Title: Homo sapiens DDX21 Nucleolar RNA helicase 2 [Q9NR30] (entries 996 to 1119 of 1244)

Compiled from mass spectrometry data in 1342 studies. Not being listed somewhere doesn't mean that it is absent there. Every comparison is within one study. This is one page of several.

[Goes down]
embryoid body differentiation vs undifferentiated stem cells [embryoid bodies differentiated from human H9 embryonic stem cells vs human H9 embryonic stem cells]: 1.8× (n=3)
embryoid body differentiation vs undifferentiated stem cells [embryoid bodies differentiated from human HS980 embryonic stem cells vs human HS980 embryonic stem cells]: 1.9× (n=3)
gefitinib-resistant HCC827/GR vs parental HCC827 [human HCC827 lung adenocarcinoma cells]: 2× (n=3)
Httex1 72Q vs Httex1 16Q [urea-soluble insoluble fraction of human HEK293 cells transfected with huntingtin exon 1 constructs]: 1.7× (n=3)
chronic heat stress 39 °C for 4 days vs 37 °C, wild type [human HEK293T cells]: 1.7× (n=3)
chronic heat stress 39 °C for 4 days vs 37 °C, Hsp90α knockout [human HEK293T cells]: 2.5× (n=3)
chronic heat stress 39 °C for 4 days vs 37 °C, Hsp90β knockout [human HEK293T cells]: 2.6× (n=3)
cysteine-free medium vs complete medium (24 h) [human HEK293T cells]: 1.9× (n=4)
MLN4924 vs DMSO in cysteine-free medium [human HEK293T cells]: 1.6× (n=4)
LYSET knockout vs wild type [lysosomes purified from human HEK293T cells]: 2.1× (n=3)
14 days on 2D polystyrene vs day 0 [CD34-positive hematopoietic stem cells from mobilized peripheral blood of healthy donors, expanded in vitro]: 1.5× (n=4)
14 days on 3D PDMS scaffolds vs day 0 [CD34-positive hematopoietic stem cells from mobilized peripheral blood of healthy donors, expanded in vitro]: 1.7× (n=4)
day 12 of hepatogenic differentiation vs day 0 undifferentiated [human induced pluripotent stem cells undergoing hepatogenic differentiation]: 10× (n=4)
day 12 of HC3X differentiation vs day 0 undifferentiated [human induced pluripotent stem cells undergoing hepatogenic differentiation]: 11× (n=4)
day 20 of HC3X differentiation vs day 0 undifferentiated [human induced pluripotent stem cells undergoing hepatogenic differentiation]: 15× (n=4)
sodium butyrate (0.5 mM, 5 days) vs undifferentiated [human HL-60 clone 15 cells]: 1.6× (n=4)
miR-940 overexpression vs control pre-miR transfection [human HT-1080 fibrosarcoma cells]: 3.2× (n=4)
ionizing radiation-induced senescence vs proliferating cells [human hTERT RPE-1 retinal pigment epithelial cells]: 4.9× (n=4)
SARS-CoV infection (24 h) vs mock [human Huh7 hepatoma cells]: 1.8× (n=3)
SARS-CoV infection (48 h) vs mock [human Huh7 hepatoma cells]: 1.8× (n=3)
day 7 vs day 0 of differentiation [human imBMEP-A immortalized bone marrow erythroid progenitor cells]: 2.1× (n=8)
replicative senescent vs proliferative [NP-40-insoluble fraction of human IMR90 lung fibroblasts]: 1.5× (n=4)
replicative senescent vs proliferative, both ATP-supplemented [NP-40-insoluble fraction of human IMR90 lung fibroblasts]: 1.6× (n=4)
replicative senescent vs proliferative [NP-40-soluble fraction of human IMR90 lung fibroblasts]: 1.6× (n=4)
DMAG-17 (3 days) vs untreated [proliferative early-passage human IMR90 lung fibroblasts]: 1.6× (n=3)
serum starvation (0.01% FBS, 1 day) vs complete medium [proliferative early-passage human IMR90 lung fibroblasts]: 2× (n=3)
induced hepatocytes vs iPSCs, both control [induced hepatocytes differentiated from human iPSCs in culture vs human induced pluripotent stem cells]: 4.9× (n=5)
Ngn2-induced neurons (18 days) vs hiPSCs [human hiPSC-derived Ngn2-induced neurons vs human hiPSCs]: 1.9× (n=2)
differentiation time point 10 vs time point 1 [human iPSC-derived NGN2-induced glutamatergic neurons]: 5× (n=2)
day 1 vs day 0 of neuronal differentiation [H9 human embryonic stem cells differentiating into induced neurons by NGN2 induction]: 1.3× (n=2)
day 2 vs day 0 of neuronal differentiation [H9 human embryonic stem cells differentiating into induced neurons by NGN2 induction]: 1.9× (n=2)
day 4 vs day 0 of neuronal differentiation [H9 human embryonic stem cells differentiating into induced neurons by NGN2 induction]: 3.5× (n=2)
day 6 vs day 0 of neuronal differentiation [H9 human embryonic stem cells differentiating into induced neurons by NGN2 induction]: 5× (n=2); this study has 3 more such comparisons
9 days of differentiation vs undifferentiated iPSCs [human iPSC-derived NGN2-induced glial-free excitatory neurons (igNeurons) differentiated from iPSCs]: 11× (n=3)
day 7 of neuronal induction vs undifferentiated iPSCs [human iPSC-derived cells carrying doxycycline-inducible NGN2, cultured feeder-free]: 7× (n=3)
day 14 of neuronal induction vs undifferentiated iPSCs [human iPSC-derived cells carrying doxycycline-inducible NGN2, cultured feeder-free]: 6.7× (n=3)
day 60 vs day 5 of maturation, wild type [human iPSC-derived cardiomyocytes]: 4.6× (n=3)
day 60 vs day 5 of maturation, cTnC D65A mutant [human iPSC-derived cardiomyocytes]: 12× (n=3)
iPSC-derived endothelial cells (day 21) vs undifferentiated iPSCs [human iPSC-derived endothelial cells vs human induced pluripotent stem cells]: 4× (n=3)
day 17 of differentiation vs day 0 [human induced pluripotent stem cells differentiated into keratinocytes in culture]: 5.3× (n=5)
day 3 of neuronal differentiation vs undifferentiated iPSCs [human KOLF2.1J iPSCs differentiated into neurons in culture]: 1.7× (n=5)
day 7 of neuronal differentiation vs undifferentiated iPSCs [human KOLF2.1J iPSCs differentiated into neurons in culture]: 3.6× (n=5)
day 10 of neuronal differentiation vs undifferentiated iPSCs [human KOLF2.1J iPSCs differentiated into neurons in culture]: 6× (n=5)
day 14 of neuronal differentiation vs undifferentiated iPSCs [human KOLF2.1J iPSCs differentiated into neurons in culture]: 8× (n=5); this study has 2 more such comparisons
day 3 vs day 0 of doxycycline-induced NGN3 differentiation [human NGN3-inducible iPSC-derived neurons (NGN3m line) differentiated in culture]: 1.8× (n=3)
day 5 vs day 0 of doxycycline-induced NGN3 differentiation [human NGN3-inducible iPSC-derived neurons (NGN3m line) differentiated in culture]: 1.5× (n=3)
day 13 of differentiation vs day 0 iPSCs [human Ff-I01 iPSCs differentiated into hepatocyte-like cells in 2D culture]: 1.8× (n=3)
day 17 of differentiation vs day 0 iPSCs [human Ff-I01 iPSCs differentiated into hepatocyte-like cells in 2D culture]: 2× (n=2)
day 21 of differentiation vs day 0 iPSCs [human Ff-I01 iPSCs differentiated into hepatocyte-like cells in 2D culture]: 2.1× (n=3)
apical-out suspension culture vs Matrigel culture, both in differentiation medium for 6 days [human jejunal enteroids derived from adult stem cells]: 3.1× (n=4)
PMA vs untreated, in SNORD127-inactivated cells [human K562 cells with SNORD127 gene inactivated]: 1.9× (n=3)
PMA vs untreated, in SNORD98-inactivated cells [human K562 cells with SNORD98 gene inactivated]: 1.5× (n=4)
PMA vs untreated, in SNORD91A-inactivated cells [human K562 cells with SNORD91A gene inactivated]: 1.7× (n=4)
heat shock (1 h recovery) vs mock shock [NP-40-soluble proteins of human K562 cells]: 1.3× (n=3)
heat shock (2 h recovery) vs mock shock [NP-40-soluble proteins of human K562 cells]: 1.3× (n=3)
heat shock (3 h recovery) vs mock shock [NP-40-soluble proteins of human K562 cells]: 1.5× (n=3)
MYLIP knockdown vs non-targeting control [lysosomes isolated by Lyso-IP from human K562 CRISPRi cells (total lysosomal extract)]: 1.7× (n=3)
ATP6V1E1 knockdown vs non-targeting control [lysosomes isolated by Lyso-IP from human K562 CRISPRi cells (total lysosomal extract)]: 3.2× (n=3)
differentiation day 1 (24 h) vs proliferating myoblasts (day -1) [immortalized human KM155C25 skeletal muscle satellite cells]: 1.5× (n=3)
differentiation day 2 (48 h) vs proliferating myoblasts (day -1) [immortalized human KM155C25 skeletal muscle satellite cells]: 1.4× (n=3)
bicalutamide-resistant vs parental [human LNCaP prostate cancer cells grown as 3D organoids in matrix]: 1.6× (n=4)
10 nM R1881 vs ethanol vehicle [human LNCaP cells grown in charcoal-stripped serum medium]: 2.6× (n=3)
day 15 of differentiation vs day 0, wild type [human LUHMES cells differentiated towards neurons in culture]: 6.6× (n=3)
CL1-5 cell line vs CL1-0 cell line [membrane proteins from human lung adenocarcinoma cell lines]: 2.9× (n=3)
doxycycline-induced expanded PABPN1 (Ala16) vs vehicle [cytosolic fraction of human MB135 myoblasts with inducible PABPN1 Ala16]: 1.9× (n=3)
TGF-β1 (10 days) vs untreated [human MCF10A cells]: 1.8× (n=2)
STARD7 shRNA knockdown vs control shRNA [human MCF7 breast cancer cells]: 1.9× (n=3)
long-term estrogen-deprived (LTED) vs parental, both serum-starved and unstimulated [human MCF7 breast cancer cells]: 1.7× (n=3)
long-term estrogen-deprived (LTED) cells in their own estrogen-free medium vs parental cells in normal medium [human MCF7 breast cancer cells]: 2.2× (n=3)
long-term estrogen deprivation vs parental regular medium [human MCF7 breast cancer cells]: 2.1× (n=3)
CD44 siRNA knockdown vs control [human MDA-MB-231 breast cancer cells]: 1.3× (n=3)
NEDD4 siRNA knockdown vs control siRNA [human MDA-MB-231 breast cancer cells]: 1.3× (n=3)
palbociclib (7 days) vs DMSO, in serum-containing medium [human MDA-MB-231 breast cancer cells]: 3.7× (n=2)
palbociclib (7 days) vs DMSO, serum-free medium for the last 24 h [human MDA-MB-231 breast cancer cells]: 2.7× (n=3)
palbociclib (7 days) vs DMSO [serum-free culture medium of human MDA-MB-231 breast cancer cells]: 1.4× (n=3)
Melbourne Medium vs conventional DMEM, both in 2D culture [human MDA-MB-231 breast cancer cells]: 1.5× (n=4)
MDA-MB-231 triple-negative breast cancer cells vs non-tumorigenic MCF-10A cells [human MDA-MB-231 breast cancer cells vs human MCF-10A breast epithelial cells]: 1.9× (n=9)
day 2 vs day 0 of adipogenic induction, no inhibitor [human mesenchymal stem cells during induced adipogenic differentiation]: 1.9× (n=3)
100 nM crenolanib vs DMSO control [human MOLM-14 acute myeloid leukemia cells]: 1.5× (n=3)
crenolanib plus HPI-1 combination vs DMSO control [human MOLM-14 acute myeloid leukemia cells]: 1.5× (n=3)
differentiation time point 10 vs time point 1 [human iPSC-derived patterned motor neurons]: 3.6× (n=2)
IGF1 supplementation vs none, day 10 of differentiation [primary human myotubes differentiated in culture from skeletal muscle myoblasts in serum-free medium]: 1.7× (n=4)
ONECUT2 induction with doxycycline vs uninduced [human NCI-H510 small cell lung cancer cells with doxycycline-inducible ONECUT2]: 1.7× (n=4)
neural progenitor cells vs pluripotent stem cells [neural progenitor cells differentiated from human induced pluripotent stem cells vs human induced pluripotent stem cells]: 3× (n=6)
day 21 neural stem cells vs day 0 iPSCs [3D neural stem cell spheroids derived from human SBAD2 iPSCs by neural induction vs human SBAD2 induced pluripotent stem cells]: 17× (n=5)
BCL2 inhibitor (72 h) vs DMSO [human high-grade serous ovarian cancer cells]: 1.6× (n=3)
MEK inhibitor (72 h) vs DMSO [human high-grade serous ovarian cancer cells]: 2.4× (n=3)
RMC-7977 (168 h) vs DMSO [human PANC-1 pancreatic cancer cells]: 2.1× (n=3)
5 uM brequinar (24 h) vs DMSO [human PaTu-8902 pancreatic cancer cells]: 1.5× (n=3)
500 nM brequinar (7 days) vs DMSO [human PaTu-8902 pancreatic cancer cells]: 1.9× (n=3)
5 uM brequinar (7 days) vs DMSO [human PaTu-8902 pancreatic cancer cells]: 2.2× (n=3)
PC3 prostate cancer cells vs benign RWPE-1 cells, both in MEM [human PC3 prostate cancer cells vs human RWPE-1 benign prostate epithelial cells]: 2.7× (n=3)
day 3 vs day 0 of neuronal induction, 2D culture [human ReNcell neural stem cells differentiated into neurons]: 2.6× (n=2)
day 8 vs day 0 of neuronal induction, 2D culture [human ReNcell neural stem cells differentiated into neurons]: 3.3× (n=2)
day 18 vs day 0 of neuronal induction, 2D culture [human ReNcell neural stem cells differentiated into neurons]: 2.8× (n=2)
day 3 vs day 0 of neuronal induction, 3D culture [human ReNcell neural stem cells differentiated into neurons]: 2× (n=2); this study has 2 more such comparisons
palbociclib 6 days vs 2 days [human RPE1 cells arrested in G1 with palbociclib]: 1.8× (n=3)
enlarged cells vs contact-inhibited cells, both in palbociclib for 6 days [human RPE1 cells arrested in G1 with palbociclib]: 1.5× (n=3)
6 h recovery vs no recovery after 1.75 mM formaldehyde, wild type [DNA-cross-linked proteins purified (PxP) from human RPE1 cells]: 5.5× (n=3)
6 h recovery vs no recovery after 1.75 mM formaldehyde, CSB knockout [DNA-cross-linked proteins purified (PxP) from human RPE1 cells]: 4.4× (n=3)
CTCF degradation by IAA (48 h) vs untreated [human SEM B-cell acute lymphoblastic leukemia cells carrying an auxin-inducible degron on CTCF]: 1.4× (n=3)
retinoic acid (7 days) vs vehicle [human SH-SY5Y neuroblastoma cells]: 2.3× (n=3)
differentiated vs undifferentiated, wild type [human SH-SY5Y neuroblastoma cells]: 2.2× (n=3)
retinoic acid in 10% FBS for 6 days vs undifferentiated [human SH-SY5Y neuroblastoma cells]: 1.8× (n=3)
retinoic acid then retinoic acid plus TPA in 10% FBS for 6 days vs undifferentiated [human SH-SY5Y neuroblastoma cells]: 2.4× (n=3)
retinoic acid in 3% FBS for 6 days vs undifferentiated [human SH-SY5Y neuroblastoma cells]: 1.9× (n=3)
retinoic acid then retinoic acid plus TPA in 3% FBS for 6 days vs undifferentiated [human SH-SY5Y neuroblastoma cells]: 2.9× (n=3)
differentiation for 10 days vs undifferentiated, wild type [human SH-SY5Y neuroblastoma cells]: 2× (n=3)
3D culture vs 2D culture [human SK-HEP-1 hepatocellular carcinoma cells]: 1.8× (n=4)
4 days vs 0 min of differentiation [human pluripotent stem cells differentiating into cerebral organoids]: 1.4× (n=4)
8 days vs 0 min of differentiation [human pluripotent stem cells differentiating into cerebral organoids]: 1.8× (n=4)
PMA-differentiated M0 macrophages vs undifferentiated THP-1 monocytes [PMA-differentiated human THP-1 macrophages vs human THP-1 cells]: 3.6× (n=3)
2% DMSO vs N2B27 medium without DMSO [human naive pluripotent stem cells differentiated in 2D culture toward trophectoderm]: 1.8×
TA shRNA knockdown vs wild type (10 days) [human WaGa Merkel cell carcinoma cells]: 1.7× (n=3)
aging vs control [human WI-38 fibroblast cells]: 3.6×

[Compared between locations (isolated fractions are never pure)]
embryonal carcinoma cells vs foreskin fibroblasts [Homo sapiens]: 17× higher (n=3)
immune-enriched vs tumor-enriched cellular neighborhood [archival FFPE triple-negative breast cancer tissue, laser-microdissected cellular neighborhoods]: 2.2× lower (n=4)
CAF secretome vs colorectal cancer cell secretome [Homo sapiens culture medium]: 1.5× lower (n=9)
nucleus vs cytosol, resting cells [Homo sapiens CD4+ T cells]: 8.8× higher (n=3)
DCX-YFP high vs DCX-YFP negative cells, time point 1 [FACS-sorted cells from human cerebral organoids carrying a DCX-YFP reporter]: 3.7× lower (n=3)
nucleus vs cytoplasm in mock-infected cells [Homo sapiens cultured cells]: 92× higher (n=4)
embryonic stem cells vs foreskin fibroblasts [Homo sapiens]: 27× higher (n=3)
FOXJ1-positive vs FOXJ1-negative epithelium [laser-microdissected epithelial cells from human fallopian tube lesions and high-grade serous carcinoma]: 1.7× lower (n=25)
fibroblasts vs embryonic stem cells [Homo sapiens]: 1.7× lower (n=3)